GRAMD1A Protein Aster-A, Homo sapiens (entries 1 to 154 of 308)

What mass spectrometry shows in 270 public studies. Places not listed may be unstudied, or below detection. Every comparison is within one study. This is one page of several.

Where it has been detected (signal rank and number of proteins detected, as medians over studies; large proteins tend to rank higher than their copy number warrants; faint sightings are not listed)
  Flp-In T-REx 293 cells: rank 1400 of 8300 (1 study)
  hippocampal graft (Homo sapiens with Mus musculus): rank 1600 of 7600 (1 study)
  mature monocyte-derived dendritic cells (Homo sapiens with human herpesvirus 2): rank 1300 of 3800 (1 study)
  mature monocyte-derived dendritic cells (Homo sapiens with human herpesvirus 1): rank 1400 of 3800 (1 study)
  monocyte-derived mature dendritic cells (Homo sapiens with Human alphaherpesvirus 2): rank 1400 of 3900 (1 study)
  A549 cells (Homo sapiens with Influenza B virus): rank 1700 of 5300 (1 study)
  granulosa cells: rank 1700 of 5200 (2 studies, 1500 to 1900)
  DKFZ-BT40 cells: rank 1900 of 5600 (1 study)
  DKFZ-BT66 cells: rank 1900 of 5700 (1 study)
  D283 Med cells: rank 2500 of 9600 (1 study)
  monocyte-derived mature dendritic cells: rank 1600 of 3900 (1 study)
  SU.86.86 cells: rank 2400 of 7900 (1 study)
  A549-hACE2 cells: rank 2200 of 6700 (1 study)
  monocyte-derived macrophages: rank 2100 of 5700 (5 studies, 1200 to 4000)
  A549-hACE2 cells (Homo sapiens with Severe acute respiratory syndrome coronavirus 2): rank 2300 of 6700 (1 study)
  Hs 578T cells: rank 2100 of 5800 (1 study)
  mature monocyte-derived dendritic cells: rank 1700 of 3800 (1 study)
  astrocytes (Homo sapiens with Human immunodeficiency virus 1 with Severe acute respiratory syndrome coronavirus 2): rank 2100 of 5600 (1 study)
  T-REx-293 cells: rank 2400 of 7100 (2 studies, 2400 to 2500)
  cortical organoids: rank 2300 of 6100 (1 study)
  astrocytes (Homo sapiens with Severe acute respiratory syndrome coronavirus 2): rank 2200 of 5600 (1 study)
  monocyte-derived mature dendritic cells (Homo sapiens with Human alphaherpesvirus 1): rank 1800 of 3900 (1 study)
  OV231 cells: rank 2500 of 7200 (1 study)
  astrocytes: rank 2300 of 5600 (1 study)
  HCCLM3 cells: rank 2400 of 5800 (1 study)
  cholangiocytes: rank 2700 of 7500 (1 study)
  A549-ACE2 cells (Homo sapiens with Severe acute respiratory syndrome coronavirus 2): rank 2500 of 6000 (2 studies, 2200 to 2700)
  A549 cells: rank 2600 of 6400 (24 studies, middle half 2100 to 2900)
  T cells: rank 2000 of 4000 (1 study)
  HEK293 Flp-In cells: rank 3000 of 8400 (1 study)
  HEK293 cells: rank 2800 of 7200 (23 studies, middle half 2400 to 3900)
  A549 cells (Homo sapiens with Influenza A virus): rank 2800 of 7100 (4 studies, 2300 to 3800)
  A549 cells (Homo sapiens with Severe acute respiratory syndrome coronavirus 2): rank 2600 of 6000 (2 studies, 2500 to 2700)
  iPSC-derived macrophages: rank 2900 of 7200 (2 studies, 2400 to 3400)
  induced pluripotent stem cells: rank 3100 of 7800 (12 studies, middle half 2400 to 3700)
  OVCAR-3 cells: rank 3200 of 8700 (2 studies, 2000 to 4500)
  A549-ACE2 cells: rank 2700 of 6000 (2 studies, 2300 to 3200)
  iPSC-derived cortical neurons: rank 2400 of 4600 (1 study)
  medulloblastoma: rank 3200 of 8200 (1 study)
  IMR-90 cells: rank 3100 of 7500 (1 study)
  PEO1 cells: rank 2900 of 6300 (1 study)
  medulloblastoma tumor: rank 3300 of 8300 (1 study)
  A549-ACE2 cells (Homo sapiens with Severe acute respiratory syndrome-related coronavirus): rank 2800 of 5700 (1 study)
  CD4+ T cells: rank 3300 of 7700 (2 studies, 2200 to 4500)
  AGS cells: rank 2800 of 5300 (3 studies, 2600 to 3700)
  induced hepatocytes: rank 3000 of 5900 (1 study)
  BT-20 cells: rank 3500 of 8100 (1 study)
  A-498 cells: rank 3400 of 7400 (1 study)
  BE(2)-C cells: rank 3400 of 7400 (1 study)
  iPSC-derived neural cells: rank 3700 of 8300 (1 study)
  iPSC-derived neurons: rank 3600 of 7500 (4 studies, 3100 to 4600)
  hepatic stellate cells: rank 3300 of 6400 (1 study)
  pancreatic cancer cells: rank 3200 of 5900 (2 studies, 2100 to 4300)
  brain organoids (Homo sapiens with Oropouche virus): rank 3000 of 5200 (1 study)
  embryoid bodies: rank 3700 of 7200 (1 study)
  Calu-3 cells: rank 3700 of 7400 (2 studies, 3400 to 4100)
  H4 cells: rank 3100 of 5100 (1 study)
  iPSC-derived midbrain dopaminergic neurons: rank 3600 of 6800 (2 studies, 2900 to 4300)
  HT-1080 cells: rank 4100 of 8900 (1 study)
  lung: rank 4100 of 8800 (1 study)
  tumor pericytes: rank 3300 of 5600 (1 study)
  dermal fibroblasts: rank 3400 of 5900 (1 study)
  HAP1 cells: rank 3700 of 7100 (5 studies, 2700 to 4500)
  SaOS-2 cells: rank 3700 of 7000 (1 study)
  NB1 cells: rank 4000 of 8300 (2 studies, 2900 to 5200)
  embryonic stem cells: rank 3800 of 7200 (5 studies, 2200 to 6000)
  Calu-3 cells (Homo sapiens with Severe acute respiratory syndrome coronavirus 2): rank 3800 of 7400 (3 studies, 3600 to 4100)
  U251 cells: rank 3600 of 6600 (2 studies, 3200 to 4100)
  LNCaP AI cells: rank 3700 of 6700 (1 study)
  iPSC-derived dopaminergic neurons: rank 4200 of 8800 (1 study)
  A549 cells (Homo sapiens with Human adenovirus C serotype 5): rank 3400 of 5600 (1 study)
  LNCaP cells: rank 3900 of 7400 (2 studies, 3600 to 4100)
  colorectal tumor: rank 4100 of 8000 (2 studies, 3800 to 4400)
  SK-N-BE(2) cells: rank 4000 of 7600 (1 study)
  blood neutrophils: rank 3200 of 4800 (2 studies, 3100 to 3200)
  mesenchymal stem cells: rank 3900 of 7200 (2 studies, 3200 to 4600)
  SK-MEL-28 cells: rank 4800 of 11000 (1 study)
  cerebral organoids: rank 3800 of 6600 (2 studies, 3600 to 3900)
  germinal vesicle oocytes: rank 3600 of 6000 (1 study)
  blastocyst: rank 3600 of 5800 (1 study)
  RKO cells: rank 3900 of 7000 (1 study)
  Caco-2 cells: rank 4000 of 7400 (1 study)
  Caco-2 cells (Homo sapiens with Severe acute respiratory syndrome coronavirus 2): rank 4100 of 7400 (1 study)
  MDA-MB-231 cells: rank 4600 of 9400 (1 study)
  TT cells: rank 4300 of 8100 (1 study)
  iPSC-derived astrocytes: rank 4000 of 6900 (2 studies, 3800 to 4200)
  CD8+ CAR-T cells: rank 3800 of 6400 (1 study)
  lung adenocarcinoma cells: rank 4100 of 7100 (2 studies, 2700 to 5500)
  SH-SY5Y cells: rank 4500 of 8400 (7 studies, 3400 to 5700)
  foreskin fibroblasts: rank 4100 of 7200 (1 study)
  PANC-1 cells: rank 4300 of 7800 (1 study)
  MEL202 R625G-DEG cells: rank 4400 of 7900 (1 study)
  renal proximal tubular epithelial cells (Homo sapiens with BK polyomavirus): rank 4300 of 7500 (1 study)
  cultured breast cell line: rank 4100 of 6900 (1 study)
  MDA-MB-468 cells: rank 4600 of 8800 (2 studies, 4000 to 5300)
  blood outgrowth endothelial cells: rank 4600 of 8300 (1 study)
  renal proximal tubular epithelial cells: rank 4400 of 7500 (1 study)
  hTERT RPE-1 cells: rank 4300 of 7100 (1 study)
  urothelial cells: rank 4400 of 7500 (1 study)
  iPSC-derived endothelial cells: rank 4200 of 6700 (1 study)
  peripheral blood mononuclear cells: rank 4200 of 6600 (1 study)
  neurons: rank 3900 of 5800 (1 study)
  induced neurons: rank 4800 of 8700 (2 studies, 4300 to 5400)
  urothelial cells (Homo sapiens with BK polyomavirus): rank 4500 of 7500 (1 study)
  H1299 cells: rank 4500 of 7500 (2 studies, 4400 to 4600)
  OVCAR-8 cells: rank 4000 of 6000 (1 study)
  U937 cells: rank 4400 of 7300 (1 study)
  Huh7 cells: rank 4500 of 7500 (6 studies, 2300 to 5300)
  trophectoderm-like cells: rank 4900 of 8600 (1 study)
  liver endothelial cells: rank 4800 of 8400 (1 study)
  Kasumi-1 cells: rank 4100 of 5900 (1 study)
  fibroblasts (Homo sapiens with Murine respirovirus): rank 4500 of 7300 (1 study)
  Huh7 cells (Homo sapiens with MERS coronavirus): rank 4400 of 6900 (1 study)
  fibroblasts: rank 4500 of 7300 (1 study)
  HEK293T cells: rank 4500 of 7300 (10 studies, middle half 3900 to 5300)
  MCF7 cells: rank 4900 of 8600 (3 studies, 3800 to 5100)
  kidney tubular epithelial cells: rank 5100 of 9200 (1 study)
  Huh7 cells (Homo sapiens with Severe acute respiratory syndrome coronavirus 2): rank 4600 of 7600 (1 study)
  HepG2 cells: rank 4500 of 7100 (2 studies, 2900 to 6100)
  skin tumor: rank 4300 of 6500 (1 study)
  lung endothelial cells: rank 4900 of 8500 (1 study)
  fibroblasts (Homo sapiens with Human betaherpesvirus 5): rank 4400 of 6900 (1 study)
  PC-3 cells: rank 4900 of 8300 (2 studies, 4300 to 5500)
  A375 cells: rank 4500 of 6900 (2 studies, 3600 to 5400)
  GSC456 glioblastoma stem cells: rank 4600 of 7000 (1 study)
  valve interstitial cells: rank 4800 of 7600 (1 study)
  1321N1 cells: rank 5700 of 11000 (1 study)
  melanoma cells: rank 4800 of 7400 (1 study)
  H460 cells: rank 4500 of 6500 (1 study)
  A673 cells: rank 4400 of 6300 (1 study)
  lentoid bodies: rank 5200 of 8700 (1 study)
  proximal tubular epithelial cells: rank 4400 of 6400 (1 study)
  NALM-6 cells: rank 5000 of 8100 (1 study)
  BT-549 cells: rank 4800 of 7500 (1 study)
  brain endothelial cells: rank 5200 of 8500 (1 study)
  MFM223 and MDA-MB-231 cells: rank 4700 of 6900 (1 study)
  aortic endothelial cells: rank 5200 of 8600 (1 study)
  MCF10A cells: rank 5100 of 8300 (2 studies, 3800 to 6500)
  HUVEC: rank 5400 of 8900 (2 studies, 5000 to 5700)
  liver sinusoidal endothelial cells: rank 4700 of 6800 (1 study)
  N/TERT-1 keratinocytes: rank 4700 of 6900 (1 study)
  cardiac endothelial cells: rank 5200 of 8400 (1 study)
  Flp-In 293 cells: rank 5000 of 7700 (1 study)
  Jurkat cells: rank 5200 of 8100 (4 studies, 5000 to 6300)
  lymphoma cell lines: rank 5500 of 9100 (1 study)
  JJN-3 cells: rank 5300 of 8400 (1 study)
  kidney endothelial cells: rank 5300 of 8500 (1 study)
  OV81.2 cells: rank 4900 of 7200 (1 study)
  osteosarcoma cells: rank 4900 of 7100 (1 study)
  NCI-H660 cells: rank 5700 of 9500 (1 study)
  mammary xenograft tumor (Homo sapiens with Mus musculus): rank 5300 of 8100 (1 study)
  293T cells: rank 5100 of 7600 (1 study)
  NCI-H929 cells: rank 5500 of 8500 (1 study)
  U-87 MG cells: rank 5100 of 7400 (1 study)